== Muc13 Mucin-13, Mus musculus [P19467] ==

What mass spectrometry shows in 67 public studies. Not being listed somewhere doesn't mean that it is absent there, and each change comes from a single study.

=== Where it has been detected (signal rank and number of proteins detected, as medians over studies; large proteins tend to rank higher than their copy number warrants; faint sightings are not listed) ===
colon epithelium (Mus musculus with Citrobacter rodentium)	#150 of 6300 (1 study)
feces (Mus musculus with microbial community)	#32 of 170 (1 study)
colonic mucus	#120 of 1500 (1 study)
small intestine epithelium	#200 of 4200 (2 studies)
feces	#74 of 560 (2 studies, 57 to 91)
feces (microbial community with Mus musculus)	#76 of 530 (2 studies, 60 to 91)
intestinal epithelial cells	#310 of 7300 (1 study)
small intestine	#290 of 6000 (2 studies, 280 to 310)
intestinal crypts	#300 of 3800 (2 studies, 81 to 520)
colon epithelial cells	#390 of 5800 (4 studies, 150 to 440)
intestine	#430 of 6000 (4 studies, 140 to 1100)
intestinal crypt (Paneth cell-enriched)	#170 of 1000 (1 study)
Paneth cells	#470 of 4600 (1 study)
Paneth cells (Mus musculus with Salmonella enterica)	#470 of 4600 (1 study)
jejunum	#520 of 4500 (4 studies, 120 to 580)
intestinal villus	#250 of 1000 (1 study)
cecum	#570 of 4200 (1 study)
large intestine	#780 of 7300 (1 study)
colon enterocytes	#400 of 1500 (1 study)
saliva	#540 of 2700 (1 study)
intestinal juice	#220 of 370 (1 study)
cecal contents (microbial community with Mus musculus)	#500 of 1800 (1 study)
colon	#680 of 3300 (12 studies, middle half 590 to 1000)
colon absorptive progenitor cells	#510 of 1600 (1 study)
hematopoietic progenitor cells	#1000 of 6600 (1 study)
intestinal organoids	#890 of 4600 (3 studies, 200 to 1200)
colon secretory progenitor cells	#480 of 1100 (1 study)
colon tuft cells	#470 of 830 (1 study)
Ba/F3 cells	#1100 of 4900 (3 studies, 760 to 3400)
distal colon	#1300 of 6000 (1 study)
cecal submucosal edema	#780 of 2100 (1 study)
ileum (Mus musculus with Schistosoma mansoni)	#560 of 1100 (1 study)
colon crypt stem cells	#710 of 1600 (1 study)
ileum	#730 of 1600 (3 studies, 500 to 890)
proximal colon	#1500 of 5900 (1 study)
Hoxb8 progenitor cells	#1500 of 4800 (1 study)
submandibular gland	#1400 of 3600 (1 study)
peritoneal mast cells	#1600 of 4700 (1 study)
Hoxb8-FL cells	#1500 of 2600 (1 study)
preMegE bone marrow progenitors	#2100 of 4200 (1 study)
preCFU-E bone marrow progenitors	#2800 of 4400 (1 study)
embryo	#3200 of 5700 (1 study)
blood progenitor cells	#4800 of 8300 (1 study)
bone marrow	#4200 of 6200 (1 study)

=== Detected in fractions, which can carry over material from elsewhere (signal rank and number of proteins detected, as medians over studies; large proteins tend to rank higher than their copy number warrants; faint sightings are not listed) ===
feces, extracellular proteins (Mus musculus with microbial community)	#94 of 370 (1 study)
intestinal organoids, mitochondria	#310 of 2700 (1 study)
intestine, integral membranes	#510 of 1900 (1 study)
bone marrow, membranes	#1500 of 8900 (1 study)

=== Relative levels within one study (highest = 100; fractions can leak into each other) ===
intestinal crypt (Paneth cell-enriched) 100, intestinal villus 61, intestinal smooth muscle 9
small intestine 100, large intestine 46, bone marrow 5, spleen 3

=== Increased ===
quizartinib (24 h) vs untreated — mouse Ba/F3 cells expressing FLT3-ITD with the insertion in the juxtamembrane domain — 2× (n=4)
quizartinib (24 h) vs untreated — mouse Ba/F3 cells expressing FLT3-ITD with the insertion in the tyrosine kinase domain — 1.9× (n=4)
methyl beta-cyclodextrin (24 h) vs vehicle — membrane fraction of bone marrow cells from INR leukemic mice cultured ex vivo — 1.7× (n=3)
epithelial Dhps deletion vs floxed control, both infected with Citrobacter rodentium — isolated colonic epithelial cells of mice — 1.7× (n=3)
wild-type C. rodentium-attached cells (6 dpi) vs uninfected — EpCAM+ colonic epithelial cells sorted from distal colon of C57BL/6 mice — 1.7× (n=3)
CRM12 C. rodentium-attached cells (6 dpi) vs uninfected — EpCAM+ colonic epithelial cells sorted from distal colon of C57BL/6 mice — 1.6× (n=3)
treated vs untreated — distal colon of mice — 1.5× (n=8)
wild-type Citrobacter rodentium infection vs uninfected — intestinal epithelial cells isolated from the colon of mice — 1.6× (n=2)
differentiated enterocyte-like state (Wnt inhibition with IWP-2) vs crypt-like state (Wnt stimulation with CHIR99021) — mini-gut organoids grown from mouse Lgr5+ intestinal stem cells in Matrigel — 6.3× (n=3)
differentiated (Wnt inhibition, IWP-2) vs crypt-like (Wnt stimulation, CHIR99021) — mini-gut organoids grown in Matrigel from mouse Lgr5+ intestinal stem cells — 6.3× (n=3)
4-OHT-induced Cdk8 deletion (Cdk8/19 knockout) vs ethanol vehicle — small intestinal organoids from VillinCreER T2 Cdk8 flox/flox Cdk19 knockout mice — 1.6× (n=3)
IL-4 and IL-33 vs untreated — cultured primary mouse mast cells — 24× (n=4)

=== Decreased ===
GATA-2 -77 enhancer mutant vs wild type — FACS-sorted blood progenitor cells from mice — 6× (n=3)
Compound 27 Elovl1 inhibitor (5 days) vs vehicle — cytoplasmic fraction of bone marrow cells from INR leukemic mice co-cultured with bone marrow endothelial cells — 3.3× (n=3)
Compound 27 Elovl1 inhibitor (7 days) vs vehicle — membrane fraction of bone marrow cells from INR leukemic mice co-cultured with bone marrow endothelial cells — 6.5× (n=3)
Slc6a6 (TauT) knockout vs wild type — Lin-negative leukemia stem cells sorted from spleens of leukemic mice — 1.5× (n=5)

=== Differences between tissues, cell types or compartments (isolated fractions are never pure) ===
FnBPA5-positive vs FnBPA5-negative regions — Salmonella-infected cecal mucosa of adult C57BL/6 mice, laser-capture microdissected, day 3 after infection — 6.4× lower (n=4)
secretory progenitors and deep crypt secretory cells vs stem cells — Mus musculus — 1.9× higher (n=3)
crypt region (Paneth cell-enriched) vs smooth muscle — laser-capture microdissected regions of mouse small intestine — 7× higher (n=3)
sorted mast cells vs total peritoneal exudate cells — Mus musculus — 7.8× higher (n=6)
preCFU-E vs preMegE, both wild type — Mus musculus — 1.9× lower (n=3)
epithelial cell-enriched fraction vs whole jejunum tissue — Mus musculus — 2.1× higher (n=9)

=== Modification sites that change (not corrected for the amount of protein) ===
T231 O-GalNAc glycosylation (P19467): Galnt3 knockout vs wild type — submandibular gland of six-month-old female mice — 1.6× lower (n=2)
T231 O-GalNAc glycosylation (P19467): Galnt3 knockout vs wild type — submandibular gland of six-month-old male mice — 1.8× lower (n=2)